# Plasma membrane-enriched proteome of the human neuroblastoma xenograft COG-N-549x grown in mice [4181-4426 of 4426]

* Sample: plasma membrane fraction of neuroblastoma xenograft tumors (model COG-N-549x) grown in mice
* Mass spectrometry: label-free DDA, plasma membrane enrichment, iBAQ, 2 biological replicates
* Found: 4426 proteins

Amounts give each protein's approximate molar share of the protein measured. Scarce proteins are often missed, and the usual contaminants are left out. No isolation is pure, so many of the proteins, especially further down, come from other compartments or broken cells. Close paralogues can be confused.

4181. TTI2 – TELO2-interacting protein 2 [Q6NXR4]; 0.72 ppm, detected in 1 of 2
4182. PNPLA8 – Calcium-independent phospholipase A2-gamma [Q9NP80]; 0.72 ppm, detected in 1 of 2
4183. CSGALNACT2 – Chondroitin sulfate N-acetylgalactosaminyltransferase 2 [Q8N6G5]; 0.71 ppm, detected in 1 of 2
4184. PHLDB1 – Pleckstrin homology-like domain family B member 1 [Q86UU1]; 0.71 ppm, detected in 1 of 2
4185. GTF3C4 – General transcription factor 3C polypeptide 4 [Q9UKN8]; 0.71 ppm, detected in 1 of 2
4186. DENND10 – DENN domain-containing protein 10 [Q8TCE6]; 0.71 ppm, detected in 1 of 2
4187. EML2 – Echinoderm microtubule-associated protein-like 2 [O95834]; 0.7 ppm, detected in 1 of 2
4188. RANBP9 – Ran-binding protein 9 [Q96S59]; 0.7 ppm, detected in 1 of 2
4189. SPATS2L – SPATS2-like protein [Q9NUQ6]; 0.7 ppm, detected in 1 of 2
4190. RPS6KA1 – Ribosomal protein S6 kinase alpha-1 [Q15418]; 0.7 ppm
4191. ASNS – Asparagine synthetase [glutamine-hydrolyzing] [P08243]; 0.7 ppm, detected in 1 of 2
4192. EXT2 – Exostosin-2 [Q93063]; 0.7 ppm, detected in 1 of 2
4193. SCYL3 – Protein-associating with the carboxyl-terminal domain of ezrin [Q8IZE3]; 0.7 ppm, detected in 1 of 2
4194. INPP4A – Inositol polyphosphate-4-phosphatase type I A [Q96PE3]; 0.69 ppm, detected in 1 of 2
4195. RAI1 – Retinoic acid-induced protein 1 [Q7Z5J4]; 0.69 ppm, detected in 1 of 2
4196. GRIA2 – Glutamate receptor 2 [P42262]; 0.69 ppm, detected in 1 of 2
4197. RSF1 – Remodeling and spacing factor 1 [Q96T23]; 0.69 ppm
4198. HIP1 – Huntingtin-interacting protein 1 [O00291]; 0.68 ppm, detected in 1 of 2
4199. AFTPH – Aftiphilin [Q6ULP2]; 0.68 ppm, detected in 1 of 2
4200. CHST7 – Carbohydrate sulfotransferase 7 [Q9NS84]; 0.68 ppm, detected in 1 of 2
4201. BYSL – Bystin [Q13895]; 0.67 ppm, detected in 1 of 2
4202. PPP4R3A – Serine/threonine-protein phosphatase 4 regulatory subunit 3A [Q6IN85]; 0.67 ppm, detected in 1 of 2
4203. ITGA9 – Integrin alpha-9 [Q13797]; 0.67 ppm, detected in 1 of 2
4204. SIK3 – Serine/threonine-protein kinase SIK3 [Q9Y2K2]; 0.67 ppm, detected in 1 of 2
4205. BCR – Breakpoint cluster region protein [P11274]; 0.66 ppm, detected in 1 of 2
4206. MPRIP – Myosin phosphatase Rho-interacting protein [Q6WCQ1]; 0.66 ppm, detected in 1 of 2
4207. CAND2 – Cullin-associated NEDD8-dissociated protein 2 [O75155]; 0.66 ppm
4208. VANGL1 – Vang-like protein 1 [Q8TAA9]; 0.65 ppm, detected in 1 of 2
4209. ANKRD20A3P/ANKRD20A1/ANKRD20A2P/… – Putative ankyrin repeat domain-containing protein 20A3 [Q5VUR7]; 0.65 ppm, detected in 1 of 2
4210. CACNA1S – Voltage-dependent L-type calcium channel subunit alpha-1S [Q13698]; 0.65 ppm, detected in 1 of 2
4211. AGL – Glycogen debranching enzyme [P35573]; 0.65 ppm
4212. SLC33A1 – Acetyl-coenzyme A transporter 1 [O00400]; 0.64 ppm, detected in 1 of 2
4213. ACOX3 – Peroxisomal acyl-coenzyme A oxidase 3 [O15254]; 0.64 ppm, detected in 1 of 2
4214. NEDD1 – Protein NEDD1 [Q8NHV4]; 0.64 ppm, detected in 1 of 2
4215. ZNF622 – Cytoplasmic 60S subunit biogenesis factor ZNF622 [Q969S3]; 0.64 ppm, detected in 1 of 2
4216. EHBP1 – EH domain-binding protein 1 [Q8NDI1]; 0.63 ppm, detected in 1 of 2
4217. RRP9 – U3 small nucleolar RNA-interacting protein 2 [O43818]; 0.63 ppm, detected in 1 of 2
4218. DENND4C – DENN domain-containing protein 4C [Q5VZ89]; 0.63 ppm, detected in 1 of 2
4219. TRAPPC10 – Trafficking protein particle complex subunit 10 [P48553]; 0.63 ppm, detected in 1 of 2
4220. FBXL18 – F-box/LRR-repeat protein 18 [Q96ME1]; 0.63 ppm, detected in 1 of 2
4221. DOP1B – Protein DOP1B [Q9Y3R5]; 0.63 ppm, detected in 1 of 2
4222. FAT3 – Protocadherin Fat 3 [Q8TDW7]; 0.62 ppm, detected in 1 of 2
4223. SYMPK – Symplekin [Q92797]; 0.62 ppm, detected in 1 of 2
4224. ALG13 – UDP-N-acetylglucosamine transferase subunit ALG13 [Q9NP73]; 0.62 ppm, detected in 1 of 2
4225. AFAP1 – Actin filament-associated protein 1 [Q8N556]; 0.62 ppm, detected in 1 of 2
4226. COG6 – Conserved oligomeric Golgi complex subunit 6 [Q9Y2V7]; 0.62 ppm, detected in 1 of 2
4227. FAM193A – Protein FAM193A [P78312]; 0.62 ppm, detected in 1 of 2
4228. PIGO – GPI ethanolamine phosphate transferase 3, catalytic subunit [Q8TEQ8]; 0.61 ppm, detected in 1 of 2
4229. CDKN2AIP – CDKN2A-interacting protein [Q9NXV6]; 0.61 ppm, detected in 1 of 2
4230. STAB1 – Stabilin-1 [Q9NY15]; 0.6 ppm, detected in 1 of 2
4231. DOCK8 – Dedicator of cytokinesis protein 8 [Q8NF50]; 0.6 ppm
4232. PIGQ – Phosphatidylinositol N-acetylglucosaminyltransferase subunit Q [Q9BRB3]; 0.59 ppm, detected in 1 of 2
4233. PLIN2 – Perilipin-2 [Q99541]; 0.59 ppm, detected in 1 of 2
4234. ITSN1 – Intersectin-1 [Q15811]; 0.59 ppm, detected in 1 of 2
4235. PTPRD – Receptor-type tyrosine-protein phosphatase delta [P23468]; 0.59 ppm, detected in 1 of 2
4236. PEX5 – Peroxisomal targeting signal 1 receptor [P50542]; 0.58 ppm, detected in 1 of 2
4237. WIZ – Protein Wiz [O95785]; 0.57 ppm, detected in 1 of 2
4238. TFIP11 – Tuftelin-interacting protein 11 [Q9UBB9]; 0.57 ppm, detected in 1 of 2
4239. SCN9A – Sodium channel protein type 9 subunit alpha [Q15858]; 0.57 ppm, detected in 1 of 2
4240. TRIM46 – Tripartite motif-containing protein 46 [Q7Z4K8]; 0.57 ppm, detected in 1 of 2
4241. SBNO1 – Protein strawberry notch homolog 1 [A3KN83]; 0.57 ppm, detected in 1 of 2
4242. CPSF2 – Cleavage and polyadenylation specificity factor subunit 2 [Q9P2I0]; 0.57 ppm, detected in 1 of 2
4243. FUT8 – Alpha-(1,6)-fucosyltransferase [Q9BYC5]; 0.57 ppm, detected in 1 of 2
4244. POMGNT1 – Protein O-linked-mannose beta-1,2-N-acetylglucosaminyltransferase 1 [Q8WZA1]; 0.56 ppm, detected in 1 of 2
4245. WDR11 – WD repeat-containing protein 11 [Q9BZH6]; 0.56 ppm, detected in 1 of 2
4246. PXDN – Peroxidasin homolog [Q92626]; 0.56 ppm, detected in 1 of 2
4247. MAP7D2 – MAP7 domain-containing protein 2 [Q96T17]; 0.56 ppm, detected in 1 of 2
4248. DDX50 – ATP-dependent RNA helicase DDX50 [Q9BQ39]; 0.56 ppm, detected in 1 of 2
4249. OXSM – 3-oxoacyl-[acyl-carrier-protein] synthase, mitochondrial [Q9NWU1]; 0.55 ppm, detected in 1 of 2
4250. SH2B1 – SH2B adapter protein 1 [Q9NRF2]; 0.55 ppm, detected in 1 of 2
4251. ATP13A2 – Polyamine-transporting ATPase 13A2 [Q9NQ11]; 0.55 ppm, detected in 1 of 2
4252. KALRN – Kalirin [O60229]; 0.55 ppm
4253. GOLGA3 – Golgin subfamily A member 3 [Q08378]; 0.55 ppm
4254. RIMS2 – Regulating synaptic membrane exocytosis protein 2 [Q9UQ26]; 0.55 ppm, detected in 1 of 2
4255. PRKCB – Protein kinase C beta type [P05771]; 0.54 ppm, detected in 1 of 2
4256. POLR2A – DNA-directed RNA polymerase II subunit RPB1 [P24928]; 0.54 ppm
4257. LDLR – Low-density lipoprotein receptor [P01130]; 0.54 ppm, detected in 1 of 2
4258. AKAP8 – A-kinase anchor protein 8 [O43823]; 0.53 ppm, detected in 1 of 2
4259. RECK – Reversion-inducing cysteine-rich protein with Kazal motifs [O95980]; 0.53 ppm, detected in 1 of 2
4260. URB2 – Unhealthy ribosome biogenesis protein 2 homolog [Q14146]; 0.52 ppm, detected in 1 of 2
4261. COX15 – Heme A synthase COX15 [Q7KZN9]; 0.52 ppm, detected in 1 of 2
4262. SEC14L1 – SEC14-like protein 1 [Q92503]; 0.52 ppm, detected in 1 of 2
4263. ALDH18A1 – Delta-1-pyrroline-5-carboxylate synthase [P54886]; 0.52 ppm, detected in 1 of 2
4264. SPPL2B – Signal peptide peptidase-like 2B [Q8TCT7]; 0.52 ppm, detected in 1 of 2
4265. GIGYF2 – GRB10-interacting GYF protein 2 [Q6Y7W6]; 0.51 ppm, detected in 1 of 2
4266. DHX40 – Probable ATP-dependent RNA helicase DHX40 [Q8IX18]; 0.51 ppm, detected in 1 of 2
4267. DPP9 – Dipeptidyl peptidase 9 [Q86TI2]; 0.51 ppm, detected in 1 of 2
4268. CHPF2 – Chondroitin sulfate glucuronyltransferase [Q9P2E5]; 0.5 ppm, detected in 1 of 2
4269. SRCIN1 – SRC kinase signaling inhibitor 1 [Q9C0H9]; 0.5 ppm, detected in 1 of 2
4270. MYH6 – Myosin-6 [P13533]; 0.5 ppm, detected in 1 of 2
4271. DMXL2 – DmX-like protein 2 [Q8TDJ6]; 0.49 ppm
4272. NUP50 – Nuclear pore complex protein Nup50 [Q9UKX7]; 0.49 ppm, detected in 1 of 2
4273. DARS2 – Aspartate--tRNA ligase, mitochondrial [Q6PI48]; 0.48 ppm, detected in 1 of 2
4274. CCDC93 – Coiled-coil domain-containing protein 93 [Q567U6]; 0.48 ppm, detected in 1 of 2
4275. AP4E1 – AP-4 complex subunit epsilon-1 [Q9UPM8]; 0.48 ppm, detected in 1 of 2
4276. EGFLAM – Pikachurin [Q63HQ2]; 0.48 ppm, detected in 1 of 2
4277. TTC17 – Tetratricopeptide repeat protein 17 [Q96AE7]; 0.48 ppm, detected in 1 of 2
4278. OGFR – Opioid growth factor receptor [Q9NZT2]; 0.48 ppm, detected in 1 of 2
4279. NPEPL1 – Probable aminopeptidase NPEPL1 [Q8NDH3]; 0.48 ppm, detected in 1 of 2
4280. ANAPC4 – Anaphase-promoting complex subunit 4 [Q9UJX5]; 0.47 ppm, detected in 1 of 2
4281. ABCC5 – ATP-binding cassette sub-family C member 5 [O15440]; 0.47 ppm, detected in 1 of 2
4282. LEMD3 – Inner nuclear membrane protein Man1 [Q9Y2U8]; 0.47 ppm, detected in 1 of 2
4283. UBE3C – Ubiquitin-protein ligase E3C [Q15386]; 0.47 ppm, detected in 1 of 2
4284. CACNA1B – Voltage-dependent N-type calcium channel subunit alpha-1B [Q00975]; 0.47 ppm
4285. SCLY – Selenocysteine lyase [Q96I15]; 0.47 ppm, detected in 1 of 2
4286. AGRN – Agrin [O00468]; 0.47 ppm, detected in 1 of 2
4287. IWS1 – Protein IWS1 homolog [Q96ST2]; 0.47 ppm, detected in 1 of 2
4288. KSR1 – Kinase suppressor of Ras 1 [Q8IVT5]; 0.46 ppm, detected in 1 of 2
4289. MRPL38 – Large ribosomal subunit protein mL38 [Q96DV4]; 0.45 ppm, detected in 1 of 2
4290. PDIA5 – Protein disulfide-isomerase A5 [Q14554]; 0.45 ppm, detected in 1 of 2
4291. EPHA7 – Ephrin type-A receptor 7 [Q15375]; 0.45 ppm, detected in 1 of 2
4292. RFNG – Beta-1,3-N-acetylglucosaminyltransferase radical fringe [Q9Y644]; 0.45 ppm, detected in 1 of 2
4293. HEATR5A – HEAT repeat-containing protein 5A [Q86XA9]; 0.45 ppm
4294. CTIF – CBP80/20-dependent translation initiation factor [O43310]; 0.44 ppm, detected in 1 of 2
4295. LAMA4 – Laminin subunit alpha-4 [Q16363]; 0.44 ppm
4296. PCNX3 – Pecanex-like protein 3 [Q9H6A9]; 0.44 ppm, detected in 1 of 2
4297. TNKS1BP1 – 182 kDa tankyrase-1-binding protein [Q9C0C2]; 0.44 ppm, detected in 1 of 2
4298. FMNL3 – Formin-like protein 3 [Q8IVF7]; 0.43 ppm, detected in 1 of 2
4299. TTF2 – Transcription termination factor 2 [Q9UNY4]; 0.43 ppm, detected in 1 of 2
4300. ADAMTS19 – A disintegrin and metalloproteinase with thrombospondin motifs 19 [Q8TE59]; 0.43 ppm, detected in 1 of 2
4301. SPTBN4 – Spectrin beta chain, non-erythrocytic 4 [Q9H254]; 0.43 ppm, detected in 1 of 2
4302. RYR1 – Ryanodine receptor 1 [P21817]; 0.43 ppm
4303. MSH3 – DNA mismatch repair protein Msh3 [P20585]; 0.43 ppm, detected in 1 of 2
4304. BAZ1B – Tyrosine-protein kinase BAZ1B [Q9UIG0]; 0.42 ppm, detected in 1 of 2
4305. FOCAD – Focadhesin [Q5VW36]; 0.42 ppm
4306. INTS7 – Integrator complex subunit 7 [Q9NVH2]; 0.42 ppm, detected in 1 of 2
4307. TBL3 – Transducin beta-like protein 3 [Q12788]; 0.42 ppm, detected in 1 of 2
4308. OSBPL5 – Oxysterol-binding protein-related protein 5 [Q9H0X9]; 0.42 ppm, detected in 1 of 2
4309. WAPL – Wings apart-like protein homolog [Q7Z5K2]; 0.42 ppm, detected in 1 of 2
4310. USP6NL – USP6 N-terminal-like protein [Q92738]; 0.41 ppm, detected in 1 of 2
4311. USP48 – Ubiquitin carboxyl-terminal hydrolase 48 [Q86UV5]; 0.41 ppm, detected in 1 of 2
4312. GTF3C1 – General transcription factor 3C polypeptide 1 [Q12789]; 0.4 ppm, detected in 1 of 2
4313. ARHGAP39 – Rho GTPase-activating protein 39 [Q9C0H5]; 0.4 ppm, detected in 1 of 2
4314. SORBS1 – Sorbin and SH3 domain-containing protein 1 [Q9BX66]; 0.4 ppm, detected in 1 of 2
4315. FAM120A – Constitutive coactivator of PPAR-gamma-like protein 1 [Q9NZB2]; 0.4 ppm, detected in 1 of 2
4316. DYNC2H1 – Cytoplasmic dynein 2 heavy chain 1 [Q8NCM8]; 0.4 ppm, detected in 1 of 2
4317. BICD1 – Protein bicaudal D homolog 1 [Q96G01]; 0.4 ppm, detected in 1 of 2
4318. DDX3Y – ATP-dependent RNA helicase DDX3Y [O15523]; 0.39 ppm, detected in 1 of 2
4319. ANKHD1 – Ankyrin repeat and KH domain-containing protein 1 [Q8IWZ3]; 0.39 ppm, detected in 1 of 2
4320. LIG1 – DNA ligase 1 [P18858]; 0.39 ppm, detected in 1 of 2
4321. TMEM131 – Transmembrane protein 131 [Q92545]; 0.38 ppm, detected in 1 of 2
4322. ANKRD17 – Ankyrin repeat domain-containing protein 17 [O75179]; 0.38 ppm, detected in 1 of 2
4323. ASCC2 – Activating signal cointegrator 1 complex subunit 2 [Q9H1I8]; 0.38 ppm, detected in 1 of 2
4324. MAGED1 – Melanoma-associated antigen D1 [Q9Y5V3]; 0.38 ppm, detected in 1 of 2
4325. MEGF8 – Multiple epidermal growth factor-like domains protein 8 [Q7Z7M0]; 0.37 ppm, detected in 1 of 2
4326. SLFN11 – Schlafen family member 11 [Q7Z7L1]; 0.37 ppm, detected in 1 of 2
4327. JAG2 – Protein jagged-2 [Q9Y219]; 0.37 ppm, detected in 1 of 2
4328. PTCH1 – Protein patched homolog 1 [Q13635]; 0.37 ppm, detected in 1 of 2
4329. DDX47 – Probable ATP-dependent RNA helicase DDX47 [Q9H0S4]; 0.37 ppm, detected in 1 of 2
4330. LARP7 – La-related protein 7 [Q4G0J3]; 0.37 ppm, detected in 1 of 2
4331. HMGCR – 3-hydroxy-3-methylglutaryl-coenzyme A reductase [P04035]; 0.36 ppm, detected in 1 of 2
4332. ATRX – Transcriptional regulator ATRX [P46100]; 0.34 ppm, detected in 1 of 2
4333. GCFC2 – Intron Large complex component GCFC2 [P16383]; 0.34 ppm, detected in 1 of 2
4334. PITPNM1 – Membrane-associated phosphatidylinositol transfer protein 1 [O00562]; 0.34 ppm, detected in 1 of 2
4335. CADPS – Calcium-dependent secretion activator 1 [Q9ULU8]; 0.34 ppm, detected in 1 of 2
4336. ATP8B2 – Phospholipid-transporting ATPase ID [P98198]; 0.34 ppm, detected in 1 of 2
4337. AFG2A – ATPase family gene 2 protein homolog A [Q8NB90]; 0.34 ppm, detected in 1 of 2
4338. AGTPBP1 – Cytosolic carboxypeptidase 1 [Q9UPW5]; 0.33 ppm, detected in 1 of 2
4339. UBR3 – E3 ubiquitin-protein ligase UBR3 [Q6ZT12]; 0.33 ppm, detected in 1 of 2
4340. IFT122 – Intraflagellar transport protein 122 homolog [Q9HBG6]; 0.32 ppm, detected in 1 of 2
4341. NCAPG2 – Condensin-2 complex subunit G2 [Q86XI2]; 0.32 ppm, detected in 1 of 2
4342. ZNF598 – E3 ubiquitin-protein ligase ZNF598 [Q86UK7]; 0.32 ppm, detected in 1 of 2
4343. DHX38 – Pre-mRNA-splicing factor ATP-dependent RNA helicase PRP16 [Q92620]; 0.32 ppm, detected in 1 of 2
4344. CNTN6 – Contactin-6 [Q9UQ52]; 0.31 ppm, detected in 1 of 2
4345. PTPRN2 – Receptor-type tyrosine-protein phosphatase N2 [Q92932]; 0.31 ppm, detected in 1 of 2
4346. MAGI2 – Membrane-associated guanylate kinase, WW and PDZ domain-containing protein 2 [Q86UL8]; 0.31 ppm, detected in 1 of 2
4347. PDE4DIP – Myomegalin [Q5VU43]; 0.31 ppm, detected in 1 of 2
4348. KBTBD11 – Kelch repeat and BTB domain-containing protein 11 [O94819]; 0.31 ppm, detected in 1 of 2
4349. ARHGEF17 – Rho guanine nucleotide exchange factor 17 [Q96PE2]; 0.31 ppm, detected in 1 of 2
4350. HECTD1 – E3 ubiquitin-protein ligase HECTD1 [Q9ULT8]; 0.31 ppm
4351. ARAP1 – Arf-GAP with Rho-GAP domain, ANK repeat and PH domain-containing protein 1 [Q96P48]; 0.3 ppm, detected in 1 of 2
4352. COL3A1 – Collagen alpha-1(III) chain [P02461]; 0.3 ppm, detected in 1 of 2
4353. SRGAP3 – SLIT-ROBO Rho GTPase-activating protein 3 [O43295]; 0.3 ppm, detected in 1 of 2
4354. INPPL1 – Phosphatidylinositol 3,4,5-trisphosphate 5-phosphatase 2 [O15357]; 0.3 ppm, detected in 1 of 2
4355. KIF3B – Kinesin-like protein KIF3B [O15066]; 0.3 ppm, detected in 1 of 2
4356. PRIM2 – DNA primase large subunit [P49643]; 0.3 ppm, detected in 1 of 2
4357. GNE – Bifunctional UDP-N-acetylglucosamine 2-epimerase/N-acetylmannosamine kinase [Q9Y223]; 0.29 ppm, detected in 1 of 2
4358. KIF26A – Kinesin-like protein KIF26A [Q9ULI4]; 0.29 ppm, detected in 1 of 2
4359. TRIM3 – Tripartite motif-containing protein 3 [O75382]; 0.29 ppm, detected in 1 of 2
4360. XAB2 – Pre-mRNA-splicing factor SYF1 [Q9HCS7]; 0.28 ppm, detected in 1 of 2
4361. INTS6 – Integrator complex subunit 6 [Q9UL03]; 0.28 ppm, detected in 1 of 2
4362. AMOTL1 – Angiomotin-like protein 1 [Q8IY63]; 0.28 ppm, detected in 1 of 2
4363. WTAP – Pre-mRNA-splicing regulator WTAP [Q15007]; 0.26 ppm, detected in 1 of 2
4364. MED23 – Mediator of RNA polymerase II transcription subunit 23 [Q9ULK4]; 0.26 ppm, detected in 1 of 2
4365. CDAN1 – Codanin-1 [Q8IWY9]; 0.26 ppm, detected in 1 of 2
4366. HAPLN4 – Hyaluronan and proteoglycan link protein 4 [Q86UW8]; 0.26 ppm, detected in 1 of 2
4367. APC2 – Adenomatous polyposis coli protein 2 [O95996]; 0.25 ppm, detected in 1 of 2
4368. IGSF1 – Immunoglobulin superfamily member 1 [Q8N6C5]; 0.25 ppm, detected in 1 of 2
4369. CEP131 – Centrosomal protein of 131 kDa [Q9UPN4]; 0.25 ppm, detected in 1 of 2
4370. HEATR1 – HEAT repeat-containing protein 1 [Q9H583]; 0.25 ppm, detected in 1 of 2
4371. DAPK1 – Death-associated protein kinase 1 [P53355]; 0.25 ppm, detected in 1 of 2
4372. ANKRD50 – Ankyrin repeat domain-containing protein 50 [Q9ULJ7]; 0.24 ppm, detected in 1 of 2
4373. CHM – Rab proteins geranylgeranyltransferase component A 1 [P24386]; 0.24 ppm, detected in 1 of 2
4374. IPO13 – Importin-13 [O94829]; 0.24 ppm, detected in 1 of 2
4375. RAPGEF1 – Rap guanine nucleotide exchange factor 1 [Q13905]; 0.24 ppm, detected in 1 of 2
4376. MINK1 – Misshapen-like kinase 1 [Q8N4C8]; 0.24 ppm, detected in 1 of 2
4377. CASP2 – Caspase-2 [P42575]; 0.24 ppm, detected in 1 of 2
4378. PTPN13 – Tyrosine-protein phosphatase non-receptor type 13 [Q12923]; 0.23 ppm, detected in 1 of 2
4379. HSPA12A – Heat shock 70 kDa protein 12A [O43301]; 0.23 ppm, detected in 1 of 2
4380. INTS4 – Integrator complex subunit 4 [Q96HW7]; 0.23 ppm, detected in 1 of 2
4381. MKI67 – Proliferation marker protein Ki-67 [P46013]; 0.22 ppm, detected in 1 of 2
4382. SORL1 – Sortilin-related receptor [Q92673]; 0.22 ppm, detected in 1 of 2
4383. HLTF – Helicase-like transcription factor [Q14527]; 0.22 ppm, detected in 1 of 2
4384. FBN1 – Fibrillin-1 [P35555]; 0.21 ppm, detected in 1 of 2
4385. NCAPD3 – Condensin-2 complex subunit D3 [P42695]; 0.21 ppm, detected in 1 of 2
4386. EP400 – E1A-binding protein p400 [Q96L91]; 0.2 ppm, detected in 1 of 2
4387. ARID1A – AT-rich interactive domain-containing protein 1A [O14497]; 0.2 ppm, detected in 1 of 2
4388. SHTN1 – Shootin-1 [A0MZ66]; 0.2 ppm, detected in 1 of 2
4389. KIF1B – Kinesin-like protein KIF1B [O60333]; 0.19 ppm, detected in 1 of 2
4390. TBCK – TBC domain-containing protein kinase-like protein [Q8TEA7]; 0.19 ppm, detected in 1 of 2
4391. CWC22 – Pre-mRNA-splicing factor CWC22 homolog [Q9HCG8]; 0.18 ppm, detected in 1 of 2
4392. DIP2C – Disco-interacting protein 2 homolog C [Q9Y2E4]; 0.18 ppm, detected in 1 of 2
4393. SMG1 – Serine/threonine-protein kinase SMG1 [Q96Q15]; 0.18 ppm, detected in 1 of 2
4394. SACS – Sacsin [Q9NZJ4]; 0.18 ppm, detected in 1 of 2
4395. EHBP1L1 – EH domain-binding protein 1-like protein 1 [Q8N3D4]; 0.18 ppm, detected in 1 of 2
4396. PMS2 – Mismatch repair endonuclease PMS2 [P54278]; 0.18 ppm, detected in 1 of 2
4397. RAPGEF6 – Rap guanine nucleotide exchange factor 6 [Q8TEU7]; 0.17 ppm, detected in 1 of 2
4398. INTS2 – Integrator complex subunit 2 [Q9H0H0]; 0.17 ppm, detected in 1 of 2
4399. THADA – tRNA (32-2'-O)-methyltransferase regulator THADA [Q6YHU6]; 0.17 ppm, detected in 1 of 2
4400. LRP5 – Low-density lipoprotein receptor-related protein 5 [O75197]; 0.17 ppm, detected in 1 of 2
4401. CSTF3 – Cleavage stimulation factor subunit 3 [Q12996]; 0.17 ppm, detected in 1 of 2
4402. SYNE1 – Nesprin-1 [Q8NF91]; 0.17 ppm, detected in 1 of 2
4403. POLA1 – DNA polymerase alpha catalytic subunit [P09884]; 0.16 ppm, detected in 1 of 2
4404. NAT10 – RNA cytidine acetyltransferase [Q9H0A0]; 0.16 ppm, detected in 1 of 2
4405. TUBGCP6 – Gamma-tubulin complex component 6 [Q96RT7]; 0.16 ppm, detected in 1 of 2
4406. NIPBL – Nipped-B-like protein [Q6KC79]; 0.15 ppm, detected in 1 of 2
4407. TDRD12 – Putative ATP-dependent RNA helicase TDRD12 [Q587J7]; 0.15 ppm, detected in 1 of 2
4408. PBRM1 – Protein polybromo-1 [Q86U86]; 0.15 ppm, detected in 1 of 2
4409. MDN1 – Midasin [Q9NU22]; 0.14 ppm, detected in 1 of 2
4410. PTPRM – Receptor-type tyrosine-protein phosphatase mu [P28827]; 0.13 ppm, detected in 1 of 2
4411. DOP1A – Protein DOP1A [Q5JWR5]; 0.12 ppm, detected in 1 of 2
4412. HERC2 – E3 ubiquitin-protein ligase HERC2 [O95714]; 0.11 ppm, detected in 1 of 2
4413. ARHGAP21 – Rho GTPase-activating protein 21 [Q5T5U3]; 0.11 ppm, detected in 1 of 2
4414. AKAP13 – A-kinase anchor protein 13 [Q12802]; 0.11 ppm, detected in 1 of 2
4415. ITPR2 – Inositol 1,4,5-trisphosphate-gated calcium channel ITPR2 [Q14571]; 0.11 ppm, detected in 1 of 2
4416. AKAP9 – A-kinase anchor protein 9 [Q99996]; 0.097 ppm, detected in 1 of 2
4417. FAT1 – Protocadherin Fat 1 [Q14517]; 0.096 ppm, detected in 1 of 2
4418. LAMA5 – Laminin subunit alpha-5 [O15230]; 0.096 ppm, detected in 1 of 2
4419. PRRC2A – Protein PRRC2A [P48634]; 0.092 ppm, detected in 1 of 2
4420. KDM3B – Lysine-specific demethylase 3B [Q7LBC6]; 0.087 ppm, detected in 1 of 2
4421. FRY – Protein furry homolog [Q5TBA9]; 0.078 ppm, detected in 1 of 2
4422. WDFY3 – WD repeat and FYVE domain-containing protein 3 [Q8IZQ1]; 0.076 ppm, detected in 1 of 2
4423. COL12A1 – Collagen alpha-1(XII) chain [Q99715]; 0.073 ppm, detected in 1 of 2
4424. HERC1 – Probable E3 ubiquitin-protein ligase HERC1 [Q15751]; 0.065 ppm, detected in 1 of 2
4425. ATM – Serine-protein kinase ATM [Q13315]; 0.064 ppm, detected in 1 of 2
4426. SZT2 – KICSTOR complex protein SZT2 [Q5T011]; 0.054 ppm, detected in 1 of 2